EMC1 (ER membrane protein complex subunit 1) in Sus scrofa [A0A5G2QQ04]

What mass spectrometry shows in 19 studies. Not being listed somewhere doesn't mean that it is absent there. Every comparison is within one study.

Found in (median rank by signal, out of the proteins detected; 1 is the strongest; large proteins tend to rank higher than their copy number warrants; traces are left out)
anterior pituitary cells  rank 140 of 6400 (1 study)
granulosa cells  rank 540 of 3700 (2 studies, 270 to 820)
bladder urothelium  rank 340 of 490 (1 study)
pancreatic ductal organoids  rank 1400 of 8300 (1 study)
stomach pylorus  rank 930 of 3000 (1 study)
cecum  rank 1100 of 3500 (1 study)
proximal colon  rank 1100 of 3500 (1 study)
jejunum  rank 1200 of 3500 (1 study)
pancreas  rank 1700 of 6500 (2 studies, 1600 to 1800)
IPEC-J2 cells  rank 970 of 2000 (1 study)
ileum  rank 1300 of 3300 (1 study)
longissimus dorsi muscle  rank 1700 of 5100 (1 study)
duodenum  rank 1400 of 3500 (1 study)
left atrium  rank 2100 of 5200 (1 study)
kidney  rank 1700 of 3300 (1 study)
IPEC-J2 cells (Sus scrofa with Salmonella enterica)  rank 1300 of 2100 (1 study)
distal colon  rank 1700 of 3200 (1 study)
skeletal muscle  rank 1700 of 3000 (1 study)
liver  rank 2300 of 5600 (1 study)
heart left ventricle  rank 1900 of 3500 (1 study)
right atrium  rank 2300 of 5200 (1 study)
right ventricle  rank 2300 of 5000 (1 study)
caudate nucleus  rank 2300 of 5100 (1 study)
endometrium  rank 2400 of 5100 (1 study)
cerebral cortex  rank 2500 of 4600 (1 study)
lung  rank 3000 of 6100 (1 study)
lung  rank 2600 of 4600 (1 study)
left ventricle  rank 3000 of 5000 (1 study)

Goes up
longissimus dorsi muscle of large-body Lijiang pigs; 6 months vs 0 months old, large-body Lijiang pigs: 1.7× (n=3)
longissimus dorsi muscle of small-body Lijiang pigs; 6 months vs 0 months old, small-body Lijiang pigs: 1.7× (n=3)